## Ptgis Prostacyclin synthase in Mus musculus

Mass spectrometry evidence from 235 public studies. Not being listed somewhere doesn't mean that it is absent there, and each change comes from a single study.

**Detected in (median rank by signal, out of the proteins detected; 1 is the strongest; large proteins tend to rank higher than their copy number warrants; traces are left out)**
• superior mesenteric artery | no. 34 of 2400 (1 study)
• aortic root | no. 50 of 2400 (1 study)
• thoracic aorta | no. 110 of 4400 (2 studies, 91 to 140)
• middle cerebral artery | no. 61 of 1100 (1 study)
• aorta | no. 130 of 2800 (6 studies, 85 to 190)
• small mesenteric artery | no. 88 of 1100 (1 study)
• aortic arch | no. 120 of 1700 (3 studies, 67 to 150)
• lung fibroblasts | no. 280 of 7100 (1 study)
• peritoneal macrophages | no. 280 of 6800 (1 study)
• MEF cells | no. 270 of 5100 (1 study)
• circle of Willis | no. 260 of 4000 (1 study)
• pericytes | no. 310 of 5000 (1 study)
• pulmonary artery smooth muscle cells | no. 220 of 2200 (1 study)
• lymph node fibroblastic reticular cells | no. 250 of 2800 (1 study)
• peritoneal exudate cells | no. 360 of 4700 (1 study)
• skin fibroblasts | no. 430 of 5400 (1 study)
• tenocytes | no. 510 of 6200 (1 study)
• carotid artery | no. 120 of 300 (1 study)
• cardiac endothelial cells | no. 380 of 2100 (1 study)
• lung | no. 690 of 5000 (22 studies, middle half 530 to 1200)
• tendon | no. 530 of 3000 (2 studies, 280 to 790)
• cardiac outflow tract | no. 780 of 6200 (1 study)
• splenic red pulp macrophages | no. 900 of 6400 (1 study)
• C2C12 myotubes | no. 790 of 3700 (4 studies, 310 to 1100)
• forepaw | no. 840 of 3500 (1 study)
• NIH-3T3 cells | no. 1000 of 4900 (7 studies, 440 to 3400)
• right atrium | no. 1100 of 5500 (2 studies, 770 to 1400)
• periodontal ligament | no. 340 of 500 (1 study)
• left atrium | no. 1100 of 5300 (2 studies, 950 to 1300)
• late 2-cell embryo | no. 1100 of 5200 (2 studies, 740 to 1500)
• late 1-cell embryo | no. 1100 of 5200 (2 studies, 720 to 1500)
• stomach | no. 1400 of 7700 (3 studies, 1300 to 2100)
• peritoneal mast cells | no. 1100 of 4700 (1 study)
• heart left ventricle | no. 1200 of 5000 (3 studies, 1200 to 1500)
• diaphragm | no. 1300 of 6100 (1 study)
• calvarial osteoblasts | no. 1200 of 4800 (1 study)
• ovary | no. 1400 of 6900 (2 studies, 1400 to 1500)
• oocytes | no. 800 of 2000 (5 studies, 400 to 2000)
• MII oocytes | no. 1300 of 5200 (3 studies, 830 to 1400)
• C2C12 cells | no. 1400 of 6100 (2 studies, 1100 to 1800)
• gonadal white adipose tissue | no. 610 of 1000 (1 study)
• cardiomyocytes | no. 1400 of 5500 (1 study)
• trachea | no. 740 of 1300 (1 study)
• sciatic nerve | no. 1700 of 7000 (3 studies, 1700 to 2700)
• cecal submucosal edema | no. 950 of 2100 (1 study)
• granulosa cells | no. 1200 of 3200 (1 study)
• gonadal adipose tissue | no. 1700 of 6400 (1 study)
• 4-cell embryo | no. 1300 of 3600 (2 studies)
• colon (Mus musculus with Citrobacter rodentium) | no. 1600 of 4700 (1 study)
• embryo | no. 1700 of 5400 (2 studies, 1200 to 2300)
• anterior presomitic mesoderm | no. 2100 of 7500 (1 study)
• calvaria | no. 1600 of 4600 (1 study)
• oocytes and preimplantation embryos | no. 1300 of 2600 (1 study)
• alveolar type 2 cells | no. 1500 of 3700 (1 study)
• epididymal white adipose tissue | no. 1900 of 5500 (4 studies, 1300 to 3100)
• paw skin | no. 2100 of 6900 (2 studies, 1900 to 2300)
• lung tumor | no. 1800 of 5000 (2 studies, 1300 to 2200)
• distal colon | no. 2000 of 6000 (1 study)
• visceral adipose tissue | no. 2400 of 8700 (1 study)
• primary myoblasts | no. 1700 of 4100 (1 study)
• liver-recruited macrophages | no. 1800 of 4600 (1 study)
• somites | no. 2300 of 7500 (1 study)
• forebrain | no. 2400 of 7600 (1 study)
• 2-cell embryo | no. 1300 of 2200 (1 study)
• ear dermis | no. 1200 of 2000 (1 study)
• posterior presomitic mesoderm | no. 2400 of 7400 (1 study)
• 1-cell embryo | no. 1400 of 2500 (1 study)
• muscle | no. 1700 of 3500 (1 study)
• colon | no. 1900 of 4400 (8 studies, middle half 1600 to 2400)
• back skin dermis | no. 1200 of 1900 (1 study)
• ileum | no. 1800 of 3800 (2 studies, 1000 to 2600)
• glomeruli | no. 2900 of 9700 (1 study)
• brain endothelial cells | no. 1900 of 4300 (5 studies, 1100 to 2300)
• large intestine | no. 2500 of 7300 (1 study)
• embryonic fibroblasts | no. 2400 of 6400 (11 studies, middle half 1700 to 3200)
• proximal colon | no. 2300 of 5900 (1 study)
• lung neutrophils | no. 1900 of 3800 (1 study)
• full-grown oocytes | no. 1800 of 3200 (2 studies, 1400 to 2100)
• tibialis anterior muscle | no. 1700 of 3000 (1 study)
• cecum | no. 2100 of 4200 (1 study)
• testis | no. 2500 of 5900 (7 studies, 1600 to 3700)
• head | no. 2400 of 5800 (1 study)
• heart | no. 2200 of 4500 (21 studies, middle half 1800 to 2500)
• quadriceps muscle | no. 2200 of 4700 (2 studies, 1100 to 3300)
• soleus muscle | no. 2200 of 4700 (2 studies, 2100 to 2300)
• podocytes | no. 2000 of 3500 (1 study)
• dorsal root ganglion | no. 3000 of 7900 (3 studies, 2100 to 4600)
• spleen | no. 3000 of 7500 (7 studies, 1900 to 5100)
• right ventricle | no. 2500 of 4900 (3 studies, 2100 to 2700)
• 3T3-L1 adipocytes | no. 1900 of 3000 (1 study)
• heart infarct border zone | no. 1900 of 2900 (1 study)
• fibroblasts | no. 3300 of 7900 (1 study)
• skeletal muscle | no. 2800 of 5600 (4 studies, 2300 to 3300)
• intestine | no. 2800 of 5300 (2 studies, 1600 to 4000)
• embryo head | no. 3300 of 7400 (1 study)
• jejunum | no. 3400 of 7600 (2 studies, 2600 to 4300)
• back skin | no. 2400 of 3600 (1 study)
• pancreatic epithelial cells | no. 3000 of 5400 (1 study)
• left ventricle | no. 2900 of 4900 (4 studies, 2200 to 3400)
• small intestine | no. 3200 of 6000 (2 studies, 3200 to 3300)
• kidney | no. 3400 of 6700 (11 studies, middle half 3100 to 4100)
• sperm | no. 2800 of 4600 (2 studies, 2400 to 3300)
• kidney glomerulus | no. 3900 of 8800 (1 study)
• pancreas | no. 3600 of 7400 (2 studies, 3400 to 3900)
• intestinal epithelial cells | no. 3700 of 7300 (1 study)
• nucleus pulposus | no. 2900 of 4300 (1 study)
• liver | no. 3800 of 7200 (17 studies, middle half 3000 to 4000)
• subcutaneous adipose tissue | no. 4200 of 8700 (1 study)
• gonadal white adipocytes | no. 4200 of 7600 (1 study)
• colon epithelial cells | no. 4300 of 7700 (1 study)
• subcutaneous white adipose tissue | no. 3900 of 6100 (3 studies, 3500 to 4200)
• mini-oocytes | no. 3900 of 6000 (1 study)
• adipose tissue | no. 4000 of 6500 (1 study)
• colon epithelium (Mus musculus with Citrobacter rodentium) | no. 4200 of 6300 (1 study)
• bone marrow | no. 4800 of 7600 (2 studies, 3900 to 5700)
• cortex | no. 4500 of 6700 (1 study)
• spermatogonia | no. 4900 of 7300 (1 study)
• brown adipose tissue | no. 5200 of 7900 (1 study)
• brain | no. 6100 of 10000 (2 studies, 5600 to 6500)

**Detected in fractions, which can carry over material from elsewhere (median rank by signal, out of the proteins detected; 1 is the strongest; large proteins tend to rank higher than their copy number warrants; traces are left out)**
• hepatic stellate cells, membranes | no. 36 of 3900 (1 study)
• tail tendon, soluble fraction | no. 130 of 2600 (1 study)
• lung, extracellular vesicles | no. 150 of 2600 (1 study)
• urinary bladder, integral membranes | no. 140 of 1800 (1 study)
• lung, integral membranes | no. 200 of 2200 (1 study)
• tail tendon, high salt/SDS extract | no. 170 of 1100 (1 study)
• placenta, extracellular vesicles | no. 180 of 1200 (1 study)
• primary myoblasts, cytoplasm | no. 430 of 3800 (1 study)
• embryonic fibroblasts, membranes | no. 520 of 3700 (1 study)
• brain microvessels, microvascular fragments | no. 1000 of 9100 (1 study)
• spleen, integral membranes | no. 570 of 2200 (1 study)
• lung, nuclear extract | no. 1200 of 7400 (1 study)
• heart, membranes | no. 1000 of 4900 (1 study)
• C2C12 cells, cytoplasm | no. 1500 of 6900 (1 study)

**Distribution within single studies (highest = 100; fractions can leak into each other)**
• left atrium 100, right atrium 78, right ventricle 28, left ventricle 14
• lung 100
• 4-cell embryo 100, MII oocytes 91, late 2-cell embryo 86, late 1-cell embryo 86, down to blastocyst 35
• kidney 100, brain 60, liver 56
• lung 100, stomach 34, gonadal adipose tissue 30, large intestine 17, down to brain 5
• sciatic nerve 100, paw skin 58, dorsal root ganglion 19, dorsal spinal cord 9
• fractions of neural stem cells: nucleus 100, whole 80, cytosol 27

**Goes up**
• mouse embryonic fibroblasts and early iPSC colonies during reprogramming with Yamanaka factors | CYLD-deficient vs wild-type, day 3 of reprogramming | 1.7× (n=3)
• mouse embryonic fibroblasts and early iPSC colonies during reprogramming with Yamanaka factors | CYLD-deficient vs wild-type, day 4 of reprogramming | 1.8× (n=3)
• mouse embryonic stem cells (E14TG2a) differentiated towards epiblast-like cells | 72 h of epiblast-like cell induction vs untreated | 6.7× (n=4)
• hearts of 26-day-old Bud23 fl/fl mice | Bud23 knockout (Mck-Cre) vs Cre-negative littermate control | 1.5× (n=3)
• heart tissue of mice | heterozygous Chchd10 mutant knock-in vs wild type | 1.5× (n=4)
• hearts of mice | AAV wild-type Rbm20 vs PBS, in wild-type mice | 1.8× (n=4)
• NP-40 soluble fraction of left ventricles of 14-17 week old mice | Rbm20 R636Q knock-in vs wild type | 1.4× (n=6)
• kidney of male mice | ischemia-reperfusion injury vs sham, both on methionine-deprived diet | 1.5× (n=3)
• kidney of male mice | methionine-deprived diet vs control diet, both after ischemia-reperfusion injury | 1.6× (n=3)
• extracted fraction of kidneys from mice | Pkd1nl/nl vs wild type | quantified only in Pkd1 nl/nl (n=4)
• liver of male C57BL/6 mice | CCl4 vs olive oil control | 1.8× (n=3)
• livers of adult female mice after 24 h fasting | hepatocyte Tsc1 knockout with RagA GTP vs wild type | 1.3× (n=4)
• liver of adult male mice | fast food-mimicking diet vs low-fat diet, both at 22 °C for 24 weeks | 2.1× (n=6)
• oocytes isolated from mouse ovaries | postnatal day 15 vs day 10 | 6.2× (n=6)
• primary myoblasts isolated from mouse gastrocnemius muscle and expanded in culture | ERK inhibitor (24 h) vs DMSO | 6.7× (n=3)
• right ventricle of mice | Pkp2 conditional knockout vs control | 1.4× (n=5)
• right ventricle of adult mice | high-fat diet, L-NAME and chronic hypoxia vs standard chow diet | 2× (n=4)
• right ventricle of adult mice | chronic hypoxia vs standard chow diet (normoxia) | 1.8× (n=4)
• sciatic nerve of C57BL/6J mice | 14-week-old vs 4-week-old females | 1.8× (n=3)
• testis of 11-month-old male mice | human aromatase overexpression (AROM+) vs wild type | 2.7× (n=3)
• testis of six-week-old male C57 mice | NHWD870 (4 mg/kg, 3 weeks) vs untreated | 1.5× (n=3)
• ventricular septum of male C57BL/6J mice | old (20 months) vs young (3 months) | 1.5× (n=5)

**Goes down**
• adipocyte-derived extracellular vesicles from epididymal white adipose tissue of male C57BL/6J mice, isolated by ultracentrifugation | obese vs lean mice, ultracentrifugation-isolated AdEVs | 1.9× (n=4)
• adipocyte-derived extracellular vesicles from epididymal white adipose tissue of male C57BL/6J mice, isolated by size-exclusion chromatography | obese vs lean mice, SEC-isolated AdEVs | 2.3× (n=4)
• blastocysts from C57BL/6J female x PWK/PhJ male mice, cultured in vitro from 8-cell embryos vs full-grown oocytes of C57BL/6J female mice | blastocyst vs full-grown oocyte | quantified only in Full-grown oocyte (n=2)
• C2C12 mouse myoblast cells | Zbed6 knockout vs wild type | 10×
• mouse C3H10T1/2 cells | Acly shRNA knockdown vs control | 3.2× (n=3)
• carotid artery and aortic vessel segments of ApoE-/- C57BL/6J mice on a high-fat diet after tandem stenosis surgery | unstable plaque vs healthy plaque-free artery | 1.9× (n=8)
• decellularized extracellular matrix of colon from mice | DSS colitis day 80 vs healthy | 7.4× (n=5)
• mouse embryonic fibroblasts and early iPSC colonies during reprogramming with Yamanaka factors | day 3 vs day 0 of reprogramming, wild-type | 4× (n=3)
• mouse embryonic fibroblasts and early iPSC colonies during reprogramming with Yamanaka factors | day 3 vs day 0 of reprogramming, CYLD-deficient | 2.3× (n=3)
• immortalized mouse embryonic fibroblasts | Clpp knockout vs control, both with non-targeting siRNA | quantified only in control (n=3)
• immortalized mouse embryonic fibroblasts | Clpp knockout plus Lonp1 knockdown vs control | quantified only in control (n=3)
• forepaws of mice | RDEB vs wild type, 10 weeks old | 2.2× (n=3)
• intestinal epithelial cells isolated from the colon of mice | wild-type Citrobacter rodentium infection vs uninfected | 1.5× (n=2)
• oocyte-like cells (mini-oocytes) induced in culture from mouse embryonic stem cells vs fully grown oocytes collected from ovaries of mice | 4F mini-oocytes (day 21) vs in vivo fully grown oocytes | 3.8× (n=3)
• oocyte-like cells (mini-oocytes) induced in culture from mouse embryonic stem cells vs fully grown oocytes collected from ovaries of mice | 8F mini-oocytes (day 21) vs in vivo fully grown oocytes | 2.8× (n=3)
• sorted male germ cells from mouse testis | zygotene vs leptotene spermatocytes | 2.3× (n=3)
• superior mesenteric artery of 14-week-old mice | smooth muscle-specific LRP1 knockout vs wild type | 3.6× (n=4)

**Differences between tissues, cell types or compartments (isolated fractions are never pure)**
• Mus musculus | brain capillary fraction vs whole brain lysate | 20× higher (n=4)
• Mus musculus | isolated brain endothelial cells vs full brain tissue | 32× higher (n=4)
• Mus musculus | distal vs proximal colon epithelium | 2.3× higher (n=4)
• Mus musculus | kidney vs brain | 1.6× higher (n=2)
• heart tissue of mice | left atrium vs left ventricle | 7× higher (n=3)
• Mus musculus | lung vs kidney | quantified only in lung (n=3)
• Mus musculus nuclear extract | lung vs liver, ZT7 | 16× higher (n=3)
• Mus musculus nuclear extract | lung vs liver, ZT10 | 32× higher (n=3)
• mouse neural stem cells | nucleus vs cytosol | 3.2× higher (n=4)
• Mus musculus | sorted mast cells vs total peritoneal exudate cells | 2.7× lower (n=6)
• Mus musculus | pDC vs cDC2 | 2.5× lower (n=4)
• heart tissue of mice | right atrium vs right ventricle | 2.7× higher (n=3)
• soleus muscle of mice, dissected into parts | tendon vs central muscle | quantified only in tendon (n=4)
• soleus muscle of mice, dissected into parts | tendon vs muscle-tendon junction | quantified only in tendon (n=4)